Protein abundance in human HEK-293T cells 8 hours after HIV-1 pseudovirion transduction [1-293 of 879]

Human HEK-293T cells were transduced with HIV-1-based pseudovirions in the presence of polybrene and harvested at 8 hours, early in the viral life cycle when entry and reverse transcription take place. The pseudovirions are replication-defective, so only a single round of early events occurs. The whole-cell proteome was measured by gel-based LC-MS/MS.

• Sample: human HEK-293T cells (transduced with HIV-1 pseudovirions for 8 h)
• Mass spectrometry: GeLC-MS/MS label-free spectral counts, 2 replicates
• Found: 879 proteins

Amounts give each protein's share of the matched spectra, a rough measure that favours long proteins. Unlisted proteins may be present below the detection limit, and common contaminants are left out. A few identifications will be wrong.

1. HSPD1, 60 kDa heat shock protein, mitochondrial [P10809] | 4.1%
2. ACTG1, Actin, cytoplasmic 2 [P63261] | 3%
3. ENO1, Alpha-enolase [P06733] | 1.5%
4. FLNA, Filamin-A [P21333] | 1.3%
5. EEF2, Elongation factor 2 [P13639] | 1.3%
6. HNRNPA2B1, Heterogeneous nuclear ribonucleoproteins A2/B1 [P22626] | 1.1%
7. ALDOA, Fructose-bisphosphate aldolase A [P04075] | 1.1%
8. NPM1, Nucleophosmin [P06748] | 0.99%
9. HSPA8, Heat shock cognate 71 kDa protein [P11142] | 0.98%
10. HSPA1A/HSPA1B, Heat shock 70 kDa protein 1A [P0DMV8] | 0.93%
11. NCL, Nucleolin [P19338] | 0.89%
12. VIM, Vimentin [P08670] | 0.89%
13. H2AC11/H2AC18, Histone H2A type 1 [P0C0S8] | 0.87%
14. PPIA, Peptidyl-prolyl cis-trans isomerase A [P62937] | 0.87%
15. HNRNPM, Heterogeneous nuclear ribonucleoprotein M [P52272] | 0.7%
16. TUBA1B, Tubulin alpha-1B chain [P68363] | 0.68%
17. RPL5, Large ribosomal subunit protein uL18 [P46777] | 0.65%
18. CKB, Creatine kinase B-type [P12277] | 0.63%
19. NONO, Non-POU domain-containing octamer-binding protein [Q15233] | 0.61%
20. MYH9, Myosin-9 [P35579] | 0.6%
21. EEF1A1, Elongation factor 1-alpha 1 [P68104] | 0.59%
22. HSPA5, Endoplasmic reticulum chaperone BiP [P11021] | 0.58%
23. SFPQ, Splicing factor, proline- and glutamine-rich [P23246] | 0.57%
24. TUBB, Tubulin beta chain [P07437] | 0.55%
25. KHSRP, Far upstream element-binding protein 2 [Q92945] | 0.54%
26. RPS6, Small ribosomal subunit protein eS6 [P62753] | 0.51%
27. GAPDH, Glyceraldehyde-3-phosphate dehydrogenase [P04406] | 0.51%
28. VCP, Transitional endoplasmic reticulum ATPase [P55072] | 0.5%
29. TLN1, Talin-1 [Q9Y490] | 0.5%
30. MDH2, Malate dehydrogenase, mitochondrial [P40926] | 0.5%
31. RPL6, Large ribosomal subunit protein eL6 [Q02878] | 0.49%
32. TRIM28, Transcription intermediary factor 1-beta [Q13263] | 0.49%
33. RPL4, Large ribosomal subunit protein uL4 [P36578] | 0.49%
34. H2BC4, Histone H2B type 1-C/E/F/G/I [P62807] | 0.47%
35. HNRNPU, Heterogeneous nuclear ribonucleoprotein U [Q00839] | 0.43%
36. RPL24, Large ribosomal subunit protein eL24 [P83731] | 0.43%
37. PKM, Pyruvate kinase PKM [P14618] | 0.43%
38. RPL26, Large ribosomal subunit protein uL24 [P61254] | 0.42%
39. LDHB, L-lactate dehydrogenase B chain [P07195] | 0.42%
40. FASN, Fatty acid synthase [P49327] | 0.42%
41. CFL1, Cofilin-1 [P23528] | 0.42%
42. UBA1, Ubiquitin-like modifier-activating enzyme 1 [P22314] | 0.41%
43. PHGDH, D-3-phosphoglycerate dehydrogenase [O43175] | 0.4%
44. STIP1, Stress-induced-phosphoprotein 1 [P31948] | 0.4%
45. HNRNPK, Heterogeneous nuclear ribonucleoprotein K [P61978] | 0.38%
46. RPL29, Large ribosomal subunit protein eL29 [P47914] | 0.38%
47. HNRNPDL, Heterogeneous nuclear ribonucleoprotein D-like [O14979] | 0.38%
48. RPS27A, Ubiquitin-ribosomal protein eS31 fusion protein [P62979] | 0.38%
49. PDIA3, Protein disulfide-isomerase A3 [P30101] | 0.38%
50. RBMX, RNA-binding motif protein, X chromosome [P38159] | 0.38%
51. ATP5F1B, ATP synthase F(1) complex subunit beta, mitochondrial [P06576] | 0.37%
52. HNRNPA1, Heterogeneous nuclear ribonucleoprotein A1 [P09651] | 0.37%
53. NUMA1, Nuclear mitotic apparatus protein 1 [Q14980] | 0.37%
54. YWHAZ, 14-3-3 protein zeta/delta [P63104] | 0.37%
55. PLEC, Plectin [Q15149] | 0.37%
56. XRCC6, X-ray repair cross-complementing protein 6 [P12956] | 0.37%
57. RPS8, Small ribosomal subunit protein eS8 [P62241] | 0.36%
58. PGAM1, Phosphoglycerate mutase 1 [P18669] | 0.36%
59. RPL19, Large ribosomal subunit protein eL19 [P84098] | 0.36%
60. HNRNPC, Heterogeneous nuclear ribonucleoproteins C1/C2 [P07910] | 0.36%
61. PRDX1, Peroxiredoxin-1 [Q06830] | 0.36%
62. RPL8, Large ribosomal subunit protein uL2 [P62917] | 0.36%
63. HSP90AB1, Heat shock protein HSP 90-beta [P08238] | 0.35%
64. H4C1, Histone H4 [P62805] | 0.35%
65. MATR3, Matrin-3 [P43243] | 0.35%
66. CCT3, T-complex protein 1 subunit gamma [P49368] | 0.35%
67. TKT, Transketolase [P29401] | 0.35%
68. HSPA9, Stress-70 protein, mitochondrial [GRP75_HUMAN] | 0.34%
69. SRSF1, Serine/arginine-rich splicing factor 1 [Q07955] | 0.34%
70. RPS19, Small ribosomal subunit protein eS19 [P39019] | 0.34%
71. EEF1G, Elongation factor 1-gamma [P26641] | 0.34%
72. TPI1, Triosephosphate isomerase [P60174] | 0.33%
73. EIF4A1, Eukaryotic initiation factor 4A-I [P60842] | 0.33%
74. PCBP1, Poly(rC)-binding protein 1 [Q15365] | 0.33%
75. ATP5F1A, ATP synthase F(1) complex subunit alpha, mitochondrial [P25705] | 0.32%
76. YBX1, Y-box-binding protein 1 [P67809] | 0.32%
77. HSP90AA1, Heat shock protein HSP 90-alpha [P07900] | 0.32%
78. AK2, Adenylate kinase 2, mitochondrial [P54819] | 0.32%
79. H1-4, Histone H1.4 [P10412] | 0.31%
80. RPL13, Large ribosomal subunit protein eL13 [P26373] | 0.31%
81. CCT8, T-complex protein 1 subunit theta [P50990] | 0.3%
82. EIF3A, Eukaryotic translation initiation factor 3 subunit A [Q14152] | 0.3%
83. HNRNPD, Heterogeneous nuclear ribonucleoprotein D0 [Q14103] | 0.3%
84. FLNB, Filamin-B [O75369] | 0.3%
85. RPS12, Small ribosomal subunit protein eS12 [P25398] | 0.3%
86. RPS5, Small ribosomal subunit protein uS7 [P46782] | 0.29%
87. RPS3A, Small ribosomal subunit protein eS1 [P61247] | 0.29%
88. RPL17, Large ribosomal subunit protein uL22 [P18621] | 0.29%
89. RPS14, Small ribosomal subunit protein uS11 [P62263] | 0.28%
90. DDX17, Probable ATP-dependent RNA helicase DDX17 [Q92841] | 0.28%
91. RPL7, Large ribosomal subunit protein uL30 [P18124] | 0.27%
92. HNRNPH1, Heterogeneous nuclear ribonucleoprotein H [P31943] | 0.27%
93. RPL14, Large ribosomal subunit protein eL14 [P50914] | 0.27%
94. PHB, Prohibitin [PHB_HUMAN] | 0.26%
95. PGK1, Phosphoglycerate kinase 1 [P00558] | 0.26%
96. YWHAE, 14-3-3 protein epsilon [P62258] | 0.26%
97. CCT2, T-complex protein 1 subunit beta [P78371] | 0.26%
98. DDX5, Probable ATP-dependent RNA helicase DDX5 [P17844] | 0.26%
99. H3C15, Histone H3.2 [Q71DI3] | 0.24%
100. YWHAQ, 14-3-3 protein theta [P27348] | 0.24%
101. SF3B2, Splicing factor 3B subunit 2 [Q13435] | 0.24%
102. PARP1, Poly [ADP-ribose] polymerase 1 [P09874] | 0.24%
103. RPS17, Small ribosomal subunit protein eS17 [P08708] | 0.24%
104. PRKDC, DNA-dependent protein kinase catalytic subunit [P78527] | 0.24%
105. SRSF2, Serine/arginine-rich splicing factor 2 [Q01130] | 0.24%
106. SRSF3, Serine/arginine-rich splicing factor 3 [P84103] | 0.23%
107. RPL36, Large ribosomal subunit protein eL36 [Q9Y3U8] | 0.23%
108. EEF1D, Elongation factor 1-delta [P29692] | 0.23%
109. YWHAB, 14-3-3 protein beta/alpha [P31946] | 0.23%
110. MYH10, Myosin-10 [P35580] | 0.23%
111. TPR, Nucleoprotein TPR [P12270] | 0.23%
112. RPS11, Small ribosomal subunit protein uS17 [P62280] | 0.22%
113. FUBP1, Far upstream element-binding protein 1 [Q96AE4] | 0.22%
114. PGRMC1, Membrane-associated progesterone receptor component 1 [O00264] | 0.22%
115. PSMA1, Proteasome subunit alpha type-1 [P25786] | 0.22%
116. CDC37, Hsp90 co-chaperone Cdc37 [Q16543] | 0.21%
117. CCT5, T-complex protein 1 subunit epsilon [P48643] | 0.21%
118. EIF4G1, Eukaryotic translation initiation factor 4 gamma 1 [Q04637] | 0.21%
119. CACYBP, Calcyclin-binding protein [Q9HB71] | 0.21%
120. RPL11, Large ribosomal subunit protein uL5 [P62913] | 0.21%
121. PLS3, Plastin-3 [P13797] | 0.21%
122. RPL10A, Large ribosomal subunit protein uL1 [P62906] | 0.2%
123. CCT7, T-complex protein 1 subunit eta [Q99832] | 0.2%
124. RPS20, Small ribosomal subunit protein uS10 [P60866] | 0.2%
125. ST13, Hsc70-interacting protein [P50502] | 0.2%
126. RPL7A, Large ribosomal subunit protein eL8 [P62424] | 0.2%
127. SF3B1, Splicing factor 3B subunit 1 [O75533] | 0.2%
128. ILF3, Interleukin enhancer-binding factor 3 [Q12906] | 0.2%
129. RPS7, Small ribosomal subunit protein eS7 [P62081] | 0.2%
130. EEF1B2, Elongation factor 1-beta [P24534] | 0.19%
131. DHX9, ATP-dependent RNA helicase A [Q08211] | 0.19%
132. HSP90B1, Endoplasmin [P14625] | 0.19%
133. DDX21, Nucleolar RNA helicase 2 [Q9NR30] | 0.19%
134. SPTAN1, Spectrin alpha chain, non-erythrocytic 1 [Q13813] | 0.19%
135. PCNA, Proliferating cell nuclear antigen [P12004] | 0.18%
136. TPM4, Tropomyosin alpha-4 chain [P67936] | 0.18%
137. RPL12, Large ribosomal subunit protein uL11 [P30050] | 0.18%
138. RANBP1, Ran-specific GTPase-activating protein [P43487] | 0.17%
139. GANAB, Neutral alpha-glucosidase AB [Q14697] | 0.17%
140. RAN, GTP-binding nuclear protein Ran [P62826] | 0.17%
141. ATP1A1, Sodium/potassium-transporting ATPase subunit alpha-1 [P05023] | 0.17%
142. P4HB, Protein disulfide-isomerase [P07237] | 0.17%
143. TUBB4B, Tubulin beta-4B chain [P68371] | 0.17%
144. EIF5A, Eukaryotic translation initiation factor 5A-1 [P63241] | 0.17%
145. PDIA4, Protein disulfide-isomerase A4 [P13667] | 0.17%
146. VCL, Vinculin [P18206] | 0.17%
147. AMY1A/AMY1B/AMY1C, Alpha-amylase 1A [P0DUB6] | 0.17%
148. HUWE1, E3 ubiquitin-protein ligase HUWE1 [Q7Z6Z7] | 0.16%
149. SF3A1, Splicing factor 3A subunit 1 [Q15459] | 0.16%
150. KPNB1, Importin subunit beta-1 [Q14974] | 0.16%
151. PA2G4, Proliferation-associated protein 2G4 [Q9UQ80] | 0.16%
152. RPL35, Large ribosomal subunit protein uL29 [P42766] | 0.16%
153. XRCC5, X-ray repair cross-complementing protein 5 [P13010] | 0.16%
154. SFXN1, Sideroflexin-1 [Q9H9B4] | 0.16%
155. RPL3, Large ribosomal subunit protein uL3 [P39023] | 0.16%
156. ACTN4, Alpha-actinin-4 [O43707] | 0.16%
157. SNRNP70, U1 small nuclear ribonucleoprotein 70 kDa [P08621] | 0.16%
158. EPRS1, Bifunctional glutamate/proline--tRNA ligase [P07814] | 0.15%
159. HNRNPR, Heterogeneous nuclear ribonucleoprotein R [O43390] | 0.15%
160. RPL23, Large ribosomal subunit protein uL14 [P62829] | 0.15%
161. TALDO1, Transaldolase [P37837] | 0.15%
162. PAICS, Bifunctional phosphoribosylaminoimidazole carboxylase/phosphoribosylaminoimidazole succinocarboxamide synthetase [P22234] | 0.15%
163. PTBP1, Polypyrimidine tract-binding protein 1 [P26599] | 0.15%
164. HNRNPAB, Heterogeneous nuclear ribonucleoprotein A/B [Q99729] | 0.15%
165. PRKCSH, Glucosidase 2 subunit beta [P14314] | 0.15%
166. PDIA6, Protein disulfide-isomerase A6 [Q15084] | 0.15%
167. SND1, Staphylococcal nuclease domain-containing protein 1 [Q7KZF4] | 0.15%
168. HNRNPL, Heterogeneous nuclear ribonucleoprotein L [P14866] | 0.15%
169. SF1, Splicing factor 1 [Q15637] | 0.14%
170. PFAS, Phosphoribosylformylglycinamidine synthase [O15067] | 0.14%
171. HNRNPA3, Heterogeneous nuclear ribonucleoprotein A3 [P51991] | 0.14%
172. G3BP1, Ras GTPase-activating protein-binding protein 1 [Q13283] | 0.14%
173. NUDC, Nuclear migration protein nudC [Q9Y266] | 0.14%
174. SRRM2, Serine/arginine repetitive matrix protein 2 [Q9UQ35] | 0.14%
175. PRDX6, Peroxiredoxin-6 [P30041] | 0.14%
176. ACLY, ATP-citrate synthase [P53396] | 0.14%
177. CCT4, T-complex protein 1 subunit delta [P50991] | 0.14%
178. ALYREF, THO complex subunit 4 [Q86V81] | 0.14%
179. CLTC, Clathrin heavy chain 1 [Q00610] | 0.14%
180. EMD, Emerin [P50402] | 0.13%
181. RPSA, Small ribosomal subunit protein uS2 [P08865] | 0.13%
182. NASP, Nuclear autoantigenic sperm protein [P49321] | 0.13%
183. CAPZB, F-actin-capping protein subunit beta [P47756] | 0.13%
184. MTHFD1, C-1-tetrahydrofolate synthase, cytoplasmic [P11586] | 0.13%
185. SPTBN1, Spectrin beta chain, non-erythrocytic 1 [Q01082] | 0.13%
186. EZR, Ezrin [P15311] | 0.13%
187. SRSF6, Serine/arginine-rich splicing factor 6 [Q13247] | 0.12%
188. DDX3X, ATP-dependent RNA helicase DDX3X [O00571] | 0.12%
189. ARHGDIA, Rho GDP-dissociation inhibitor 1 [P52565] | 0.12%
190. SNRPA, U1 small nuclear ribonucleoprotein A [P09012] | 0.12%
191. RUVBL2, RuvB-like 2 [Q9Y230] | 0.12%
192. SRSF9, Serine/arginine-rich splicing factor 9 [Q13242] | 0.12%
193. PCBP2, Poly(rC)-binding protein 2 [Q15366] | 0.12%
194. DYNC1H1, Cytoplasmic dynein 1 heavy chain 1 [Q14204] | 0.12%
195. FKBP4, Peptidyl-prolyl cis-trans isomerase FKBP4 [Q02790] | 0.12%
196. PABPC1, Polyadenylate-binding protein 1 [P11940] | 0.12%
197. LDHA, L-lactate dehydrogenase A chain [P00338] | 0.12%
198. PARK7, Parkinson disease protein 7 [Q99497] | 0.12%
199. RPL28, Large ribosomal subunit protein eL28 [P46779] | 0.12%
200. RPL18, Large ribosomal subunit protein eL18 [Q07020] | 0.12%
201. MCM3, DNA replication licensing factor MCM3 [P25205] | 0.12%
202. IMPDH2, Inosine-5'-monophosphate dehydrogenase 2 [P12268] | 0.12%
203. RRBP1, Ribosome-binding protein 1 [Q9P2E9] | 0.12%
204. CAPZA1, F-actin-capping protein subunit alpha-1 [P52907] | 0.12%
205. ANP32A, Acidic leucine-rich nuclear phosphoprotein 32 family member A [P39687] | 0.11%
206. PPP2R1A, Serine/threonine-protein phosphatase 2A 65 kDa regulatory subunit A alpha isoform [P30153] | 0.11%
207. ERH, Enhancer of rudimentary homolog [P84090] | 0.11%
208. NAP1L1, Nucleosome assembly protein 1-like 1 [P55209] | 0.11%
209. ATIC, Bifunctional purine biosynthesis protein ATIC [P31939] | 0.11%
210. RPS18, Small ribosomal subunit protein uS13 [P62269] | 0.11%
211. HMGB1, High mobility group protein B1 [P09429] | 0.11%
212. CANX, Calnexin [P27824] | 0.11%
213. RPL21, Large ribosomal subunit protein eL21 [P46778] | 0.11%
214. VARS1, Valine--tRNA ligase [P26640] | 0.11%
215. RBM8A, RNA-binding protein 8A [Q9Y5S9] | 0.11%
216. MAPRE1, Microtubule-associated protein RP/EB family member 1 [Q15691] | 0.11%
217. LUC7L2, Putative RNA-binding protein Luc7-like 2 [Q9Y383] | 0.11%
218. UQCRC1, Cytochrome b-c1 complex subunit 1, mitochondrial [P31930] | 0.11%
219. SLC25A5, ADP/ATP translocase 2 [P05141] | 0.11%
220. EIF3C, Eukaryotic translation initiation factor 3 subunit C [Q99613] | 0.11%
221. ACAT1, Acetyl-CoA acetyltransferase, mitochondrial [P24752] | 0.11%
222. THRAP3, Thyroid hormone receptor-associated protein 3 [Q9Y2W1] | 0.11%
223. RPL36A, Large ribosomal subunit protein eL42 [P83881] | 0.11%
224. SLC1A5, Neutral amino acid transporter B(0) [Q15758] | 0.11%
225. CAD, Multifunctional protein CAD [P27708] | 0.11%
226. DUT, Deoxyuridine 5'-triphosphate nucleotidohydrolase, mitochondrial [P33316] | 0.11%
227. RPL34, Large ribosomal subunit protein eL34 [P49207] | 0.11%
228. RPS16, Small ribosomal subunit protein uS9 [P62249] | 0.1%
229. RTCB, RNA-splicing ligase RtcB homolog [Q9Y3I0] | 0.1%
230. RPL27A, Large ribosomal subunit protein uL15 [P46776] | 0.1%
231. COX4I1, Cytochrome c oxidase subunit 4 isoform 1, mitochondrial [P13073] | 0.1%
232. KIF5B, Kinesin-1 heavy chain [P33176] | 0.1%
233. MIF, Macrophage migration inhibitory factor [P14174] | 0.1%
234. ERP29, Endoplasmic reticulum resident protein 29 [P30040] | 0.1%
235. IGF2BP1, Insulin-like growth factor 2 mRNA-binding protein 1 [Q9NZI8] | 0.1%
236. RPS3, Small ribosomal subunit protein uS3 [P23396] | 0.1%
237. RHOA, Transforming protein RhoA [P61586] | 0.1%
238. SHMT2, Serine hydroxymethyltransferase, mitochondrial [P34897] | 0.1%
239. PSMC3, 26S proteasome regulatory subunit 6A [P17980] | 0.1%
240. RPS29, Small ribosomal subunit protein uS14 [P62273] | 0.1%
241. QKI, KH domain-containing RNA-binding protein QKI [Q96PU8] | 0.1%
242. TBCA, Tubulin-specific chaperone A [O75347] | 0.1%
243. TCP1, T-complex protein 1 subunit alpha [P17987] | 0.1%
244. CHTOP, Chromatin target of PRMT1 protein [Q9Y3Y2] | 0.1%
245. PDCD6IP, Programmed cell death 6-interacting protein [Q8WUM4] | 0.1%
246. RPL23A, Large ribosomal subunit protein uL23 [P62750] | 0.1%
247. CPSF6, Cleavage and polyadenylation specificity factor subunit 6 [Q16630] | 0.099%
248. CCT6A, T-complex protein 1 subunit zeta [P40227] | 0.099%
249. SNW1, SNW domain-containing protein 1 [Q13573] | 0.099%
250. PSME3, Proteasome activator complex subunit 3 [P61289] | 0.098%
251. SNRNP200, U5 small nuclear ribonucleoprotein 200 kDa helicase [O75643] | 0.098%
252. HSPA4, Heat shock 70 kDa protein 4 [P34932] | 0.097%
253. SMC1A, Structural maintenance of chromosomes protein 1A [Q14683] | 0.095%
254. RPS27, Small ribosomal subunit protein eS27 [P42677] | 0.095%
255. ZNF326, DBIRD complex subunit ZNF326 [Q5BKZ1] | 0.094%
256. DHX15, ATP-dependent RNA helicase DHX15 [O43143] | 0.094%
257. RPS10, Small ribosomal subunit protein eS10 [P46783] | 0.093%
258. CSE1L, Exportin-2 [P55060] | 0.093%
259. IRS4, Insulin receptor substrate 4 [O14654] | 0.092%
260. SNRPA1, U2 small nuclear ribonucleoprotein A' [P09661] | 0.092%
261. RARS1, Arginine--tRNA ligase, cytoplasmic [P54136] | 0.092%
262. LRRC47, Leucine-rich repeat-containing protein 47 [Q8N1G4] | 0.092%
263. VAPB, Vesicle-associated membrane protein-associated protein B/C [O95292] | 0.091%
264. RPL13A, Large ribosomal subunit protein uL13 [P40429] | 0.09%
265. PFN1, Profilin-1 [P07737] | 0.09%
266. HNRNPA0, Heterogeneous nuclear ribonucleoprotein A0 [Q13151] | 0.09%
267. RBBP7, Histone-binding protein RBBP7 [Q16576] | 0.09%
268. U2AF2, Splicing factor U2AF 65 kDa subunit [P26368] | 0.089%
269. CSTF2, Cleavage stimulation factor subunit 2 [P33240] | 0.089%
270. KHDRBS1, KH domain-containing, RNA-binding, signal transduction-associated protein 1 [Q07666] | 0.088%
271. PSMC2, 26S proteasome regulatory subunit 7 [P35998] | 0.088%
272. DBN1, Drebrin [Q16643] | 0.086%
273. APRT, Adenine phosphoribosyltransferase [P07741] | 0.086%
274. AHCY, Adenosylhomocysteinase [P23526] | 0.085%
275. GCN1, Stalled ribosome sensor GCN1 [Q92616] | 0.084%
276. FTSJ3, pre-rRNA 2'-O-ribose RNA methyltransferase FTSJ3 [Q8IY81] | 0.084%
277. AMOT, Angiomotin [Q4VCS5] | 0.084%
278. SOD1, Superoxide dismutase [Cu-Zn] [P00441] | 0.083%
279. CALR, Calreticulin [P27797] | 0.083%
280. KCTD12, BTB/POZ domain-containing protein KCTD12 [Q96CX2] | 0.083%
281. DKC1, H/ACA ribonucleoprotein complex subunit DKC1 [O60832] | 0.083%
282. ANXA5, Annexin A5 [P08758] | 0.082%
283. CAPRIN1, Caprin-1 [Q14444] | 0.082%
284. DLD, Dihydrolipoyl dehydrogenase, mitochondrial [P09622] | 0.081%
285. UBE2M, NEDD8-conjugating enzyme Ubc12 [P61081] | 0.08%
286. DDX39B, Spliceosome RNA helicase DDX39B [Q13838] | 0.079%
287. NUP35, Nucleoporin NUP35 [Q8NFH5] | 0.078%
288. ADAR, Double-stranded RNA-specific adenosine deaminase [P55265] | 0.077%
289. RPL32, Large ribosomal subunit protein eL32 [P62910] | 0.077%
290. EDC4, Enhancer of mRNA-decapping protein 4 [Q6P2E9] | 0.076%
291. RPL31, Large ribosomal subunit protein eL31 [P62899] | 0.076%
292. KPNA2, Importin subunit alpha-1 [P52292] | 0.076%
293. HSPA4L, Heat shock 70 kDa protein 4L [O95757] | 0.076%

Besides HSP60, actin and glycolytic enzymes, many ribosomal proteins (RPL4, RPL5, RPL6, RPL24, RPL26, RPL29, RPS6) and hnRNPs occupy the upper ranks, reflecting the translational and RNA-processing machinery of a dividing cell line. Fatty acid synthase and the large cytoskeletal proteins filamin A and talin-1 are also prominent. Values are each protein's share of all spectra in the sample, not absolute amounts.